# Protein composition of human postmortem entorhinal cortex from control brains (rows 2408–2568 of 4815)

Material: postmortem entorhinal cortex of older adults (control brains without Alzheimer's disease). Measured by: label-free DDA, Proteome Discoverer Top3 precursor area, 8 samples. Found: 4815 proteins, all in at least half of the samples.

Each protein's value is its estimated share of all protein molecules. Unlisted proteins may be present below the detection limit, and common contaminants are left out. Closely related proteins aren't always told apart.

rank	gene	accession	protein name	abundance (ppm)	found in
2408	WDFY3	Q8IZQ1	WD repeat and FYVE domain-containing protein 3	29	8/8
2409	ABCA2	Q9BZC7	ATP-binding cassette sub-family A member 2	29	8/8
2410	SPIRE1	Q08AE8	Protein spire homolog 1	29	8/8
2411	STAMBP	O95630	STAM-binding protein	29	8/8
2412	SLC25A20	O43772	Mitochondrial carnitine/acylcarnitine carrier protein	29	8/8
2413	NUP93	Q8N1F7	Nuclear pore complex protein Nup93	29	8/8
2414	PTPN11	Q06124	Tyrosine-protein phosphatase non-receptor type 11	29	8/8
2415	F3	P13726	Tissue factor	29	8/8
2416	EIF3G	O75821	Eukaryotic translation initiation factor 3 subunit G	29	8/8
2417	ADAM10	O14672	Disintegrin and metalloproteinase domain-containing protein 10	29	8/8
2418	PSME1	Q06323	Proteasome activator complex subunit 1	29	8/8
2419	DBNL	Q9UJU6	Drebrin-like protein	29	8/8
2420	FXYD6	Q9H0Q3	FXYD domain-containing ion transport regulator 6	29	8/8
2421	FAH	P16930	Fumarylacetoacetase	29	8/8
2422	PSD2	Q9BQI7	PH and SEC7 domain-containing protein 2	29	8/8
2423	RPL32	P62910	Large ribosomal subunit protein eL32	29	8/8
2424	C2CD2	Q9Y426	C2 domain-containing protein 2	29	8/8
2425	KIFAP3	Q92845	Kinesin-associated protein 3	29	8/8
2426	PLXNA2	O75051	Plexin-A2	29	8/8
2427	LZTS3	O60299	Leucine zipper putative tumor suppressor 3	29	8/8
2428	PTPRE	P23469	Receptor-type tyrosine-protein phosphatase epsilon	29	8/8
2429	GET4	Q7L5D6	Golgi to ER traffic protein 4 homolog	29	8/8
2430	UBE2F	Q969M7	NEDD8-conjugating enzyme UBE2F	29	8/8
2431	DGKQ	P52824	Diacylglycerol kinase theta	29	8/8
2432	LYPLA2	O95372	Acyl-protein thioesterase 2	29	8/8
2433	ABCD2	Q9UBJ2	ATP-binding cassette sub-family D member 2	29	8/8
2434	TRAPPC10	P48553	Trafficking protein particle complex subunit 10	29	8/8
2435	ATG2B	Q96BY7	Autophagy-related protein 2 homolog B	29	8/8
2436	FLII	Q13045	Protein flightless-1 homolog	29	8/8
2437	ARPC3	O15145	Actin-related protein 2/3 complex subunit 3	29	8/8
2438	BID	P55957	BH3-interacting domain death agonist	28	8/8
2439	ILK	Q13418	Scaffold protein ILK	28	8/8
2440	LZIC	Q8WZA0	Protein LZIC	28	8/8
2441	HSPBP1	Q9NZL4	Hsp70-binding protein 1	28	8/8
2442	UCHL5	Q9Y5K5	Ubiquitin carboxyl-terminal hydrolase isozyme L5	28	8/8
2443	CBR3	O75828	Carbonyl reductase [NADPH] 3	28	8/8
2444	DLGAP4	Q9Y2H0	Disks large-associated protein 4	28	8/8
2445	NEMF	O60524	Ribosome quality control complex subunit NEMF	28	8/8
2446	NQO1	P15559	NAD(P)H dehydrogenase [quinone] 1	28	8/8
2447	BROX	Q5VW32	BRO1 domain-containing protein BROX	28	8/8
2448	SLC25A27	O95847	Mitochondrial uncoupling protein 4	28	8/8
2449	RAB3A	P20336	Ras-related protein Rab-3A	28	8/8
2450	LRRFIP2	Q9Y608	Leucine-rich repeat flightless-interacting protein 2	28	8/8
2451	NES	P48681	Nestin	28	8/8
2452	SPATA20	Q8TB22	Spermatogenesis-associated protein 20	28	8/8
2453	TRAPPC4	Q9Y296	Trafficking protein particle complex subunit 4	28	8/8
2454	LPCAT1	Q8NF37	Lysophosphatidylcholine acyltransferase 1	28	8/8
2455	LRRC59	Q96AG4	Leucine-rich repeat-containing protein 59	28	8/8
2456	ABCF2	Q9UG63	ATP-binding cassette sub-family F member 2	28	8/8
2457	CACNA2D3	Q8IZS8	Voltage-dependent calcium channel subunit alpha-2/delta-3	28	8/8
2458	TOM1L2	Q6ZVM7	TOM1-like protein 2	28	7/8
2459	MCRIP1	C9JLW8	Mapk-regulated corepressor-interacting protein 1	28	8/8
2460	PDP1	Q9P0J1	[Pyruvate dehydrogenase [acetyl-transferring]]-phosphatase 1, mitochondrial	28	8/8
2461	RCAN1	P53805	Calcipressin-1	28	8/8
2462	PLXNC1	O60486	Plexin-C1	28	8/8
2463	PACSIN3	Q9UKS6	Protein kinase C and casein kinase substrate in neurons protein 3	28	8/8
2464	COQ10B	Q9H8M1	Coenzyme Q-binding protein COQ10 homolog B, mitochondrial	28	8/8
2465	ALYREF	Q86V81	THO complex subunit 4	28	8/8
2466	USP11	P51784	Ubiquitin carboxyl-terminal hydrolase 11	28	8/8
2467	PLD1	Q13393	Phospholipase D1	28	8/8
2468	H2BC12	O60814	Histone H2B type 1-K	28	8/8
2469	NDEL1	Q9GZM8	Nuclear distribution protein nudE-like 1	28	8/8
2470	LPGAT1	Q92604	Acyl-CoA:lysophosphatidylglycerol acyltransferase 1	28	8/8
2471	SERPINB9	P50453	Serpin B9	28	8/8
2472	RANBP9	Q96S59	Ran-binding protein 9	28	8/8
2473	MAP4	P27816	Microtubule-associated protein 4	28	8/8
2474	PRRC2C	Q9Y520	Protein PRRC2C	28	8/8
2475	ABCB8	Q9NUT2	Mitochondrial potassium channel ATP-binding subunit	28	8/8
2476	SYT3	Q9BQG1	Synaptotagmin-3	27	8/8
2477	RHOC	P08134	Rho-related GTP-binding protein RhoC	27	8/8
2478	NUDT4	Q9NZJ9	Diphosphoinositol polyphosphate phosphohydrolase 2	27	8/8
2479	BCAP29	Q9UHQ4	B-cell receptor-associated protein 29	27	6/8
2480	CBARP	Q8N350	Voltage-dependent calcium channel beta subunit-associated regulatory protein	27	8/8
2481	DAGLB	Q8NCG7	Diacylglycerol lipase-beta	27	8/8
2482	SLC7A14	Q8TBB6	Solute carrier family 7 member 14	27	8/8
2483	DNAJA4	Q8WW22	DnaJ homolog subfamily A member 4	27	8/8
2484	ARIH1	Q9Y4X5	E3 ubiquitin-protein ligase ARIH1	27	8/8
2485	GFER	P55789	FAD-linked sulfhydryl oxidase ALR	27	8/8
2486	SLC15A2	Q16348	Solute carrier family 15 member 2	27	8/8
2487	C6orf136	Q5SQH8	Uncharacterized protein C6orf136	27	8/8
2488	WASHC4	Q2M389	WASH complex subunit 4	27	8/8
2489	COQ6	Q9Y2Z9	Ubiquinone biosynthesis monooxygenase COQ6, mitochondrial	27	8/8
2490	KCNJ10	P78508	ATP-sensitive inward rectifier potassium channel 10	27	8/8
2491	CACNB3	P54284	Voltage-dependent L-type calcium channel subunit beta-3	27	8/8
2492	SQSTM1	Q13501	Sequestosome-1	27	8/8
2493	CBR4	Q8N4T8	3-oxoacyl-[acyl-carrier-protein] reductase	27	8/8
2494	NRXN2	Q9P2S2	Neurexin-2	27	8/8
2495	PANK2	Q9BZ23	Pantothenate kinase 2, mitochondrial	27	8/8
2496	ATP13A1	Q9HD20	Endoplasmic reticulum transmembrane helix translocase	27	8/8
2497	GAMT	Q14353	Guanidinoacetate N-methyltransferase	27	8/8
2498	NRBP1	Q9UHY1	Nuclear receptor-binding protein	27	8/8
2499	TMEM9B	Q9NQ34	Transmembrane protein 9B	27	8/8
2500	MAP4K4	O95819	Mitogen-activated protein kinase kinase kinase kinase 4	27	8/8
2501	EIF4G3	O43432	Eukaryotic translation initiation factor 4 gamma 3	27	8/8
2502	HCLS1	P14317	Hematopoietic lineage cell-specific protein	27	8/8
2503	ATG16L1	Q676U5	Autophagy-related protein 16-1	27	8/8
2504	FBXL18	Q96ME1	F-box/LRR-repeat protein 18	27	8/8
2505	SUPV3L1	Q8IYB8	ATP-dependent RNA helicase SUPV3L1, mitochondrial	27	8/8
2506	GOLGA3	Q08378	Golgin subfamily A member 3	27	8/8
2507	CHMP7	Q8WUX9	Charged multivesicular body protein 7	27	8/8
2508	NAA10	P41227	N-alpha-acetyltransferase 10	27	8/8
2509	RAB23	Q9ULC3	Ras-related protein Rab-23	27	8/8
2510	NPC1	O15118	NPC intracellular cholesterol transporter 1	27	8/8
2511	STAT3	P40763	Signal transducer and activator of transcription 3	27	8/8
2512	RBMX	P38159	RNA-binding motif protein, X chromosome	27	8/8
2513	EMC2	Q15006	ER membrane protein complex subunit 2	27	8/8
2514	ALDH16A1	Q8IZ83	Aldehyde dehydrogenase family 16 member A1	27	8/8
2515	ROBO2	Q9HCK4	Roundabout homolog 2	27	8/8
2516	TIGAR	Q9NQ88	Fructose-2,6-bisphosphatase TIGAR	27	8/8
2517	UFD1	Q92890	Ubiquitin recognition factor in ER-associated degradation protein 1	27	8/8
2518	DIP2A	Q14689	Disco-interacting protein 2 homolog A	26	8/8
2519	TNS1	Q9HBL0	Tensin-1	26	8/8
2520	SPRYD4	Q8WW59	SPRY domain-containing protein 4	26	8/8
2521	TACC1	O75410	Transforming acidic coiled-coil-containing protein 1	26	8/8
2522	DLG2	Q15700	Disks large homolog 2	26	8/8
2523	SUOX	P51687	Sulfite oxidase, mitochondrial	26	8/8
2524	LMTK3	Q96Q04	Serine/threonine-protein kinase LMTK3	26	8/8
2525	NOVA2	Q9UNW9	RNA-binding protein Nova-2	26	8/8
2526	MOGS	Q13724	Mannosyl-oligosaccharide glucosidase	26	8/8
2527	SHFL	Q9NUL5	Shiftless antiviral inhibitor of ribosomal frameshifting protein	26	8/8
2528	TRIM32	Q13049	E3 ubiquitin-protein ligase TRIM32	26	8/8
2529	IAH1	Q2TAA2	Isoamyl acetate-hydrolyzing esterase 1 homolog	26	8/8
2530	GCAT	O75600	2-amino-3-ketobutyrate coenzyme A ligase, mitochondrial	26	8/8
2531	PCK2	Q16822	Phosphoenolpyruvate carboxykinase [GTP], mitochondrial	26	8/8
2532	PHKB	Q93100	Phosphorylase b kinase regulatory subunit beta	26	8/8
2533	TOMM34	Q15785	Mitochondrial import receptor subunit TOM34	26	8/8
2534	CHRM1	P11229	Muscarinic acetylcholine receptor M1	26	8/8
2535	DCTN6	O00399	Dynactin subunit 6	26	8/8
2536	ITGA7	Q13683	Integrin alpha-7	26	8/8
2537	GTPBP1	O00178	GTP-binding protein 1	26	8/8
2538	ERMP1	Q7Z2K6	Endoplasmic reticulum metallopeptidase 1	26	8/8
2539	LRRC7	Q96NW7	Leucine-rich repeat-containing protein 7	26	8/8
2540	EIF6	P56537	Eukaryotic translation initiation factor 6	26	8/8
2541	RALGAPA1	Q6GYQ0	Ral GTPase-activating protein subunit alpha-1	26	8/8
2542	TNPO3	Q9Y5L0	Transportin-3	26	8/8
2543	ADGRB3	O60242	Adhesion G protein-coupled receptor B3	26	8/8
2544	EVI5L	Q96CN4	EVI5-like protein	26	8/8
2545	RPA1	P27694	Replication protein A 70 kDa DNA-binding subunit	26	8/8
2546	TMX4	Q9H1E5	Thioredoxin-related transmembrane protein 4	26	8/8
2547	ITGA6	P23229	Integrin alpha-6	26	8/8
2548	CARMIL1	Q5VZK9	F-actin-uncapping protein LRRC16A	26	8/8
2549	ITGB1	P05556	Integrin beta-1	26	8/8
2550	ADCY2	Q08462	Adenylate cyclase type 2	26	8/8
2551	MYG1	Q9HB07	MYG1 exonuclease	26	8/8
2552	DCUN1D1	Q96GG9	DCN1-like protein 1	26	6/8
2553	ARHGAP39	Q9C0H5	Rho GTPase-activating protein 39	25	8/8
2554	RAB2B	Q8WUD1	Ras-related protein Rab-2B	25	8/8
2555	CALCOCO1	Q9P1Z2	Calcium-binding and coiled-coil domain-containing protein 1	25	8/8
2556	CCDC93	Q567U6	Coiled-coil domain-containing protein 93	25	8/8
2557	PRRT1	Q99946	Proline-rich transmembrane protein 1	25	8/8
2558	HNRNPUL1	Q9BUJ2	Heterogeneous nuclear ribonucleoprotein U-like protein 1	25	8/8
2559	SSR2	P43308	Translocon-associated protein subunit beta	25	8/8
2560	ZRANB2	O95218	Zinc finger Ran-binding domain-containing protein 2	25	8/8
2561	CTPS2	Q9NRF8	CTP synthase 2	25	8/8
2562	HSPB8	Q9UJY1	Heat shock protein beta-8	25	8/8
2563	USP8	P40818	Ubiquitin carboxyl-terminal hydrolase 8	25	8/8
2564	UQCC2	Q9BRT2	Ubiquinol-cytochrome c reductase complex assembly factor 2	25	8/8
2565	B2M	P61769	Beta-2-microglobulin	25	8/8
2566	MRPL4	Q9BYD3	Large ribosomal subunit protein uL4m	25	8/8
2567	ITPKB	P27987	Inositol-trisphosphate 3-kinase B	25	8/8
2568	SEC61B	P60468	Protein transport protein Sec61 subunit beta	25	8/8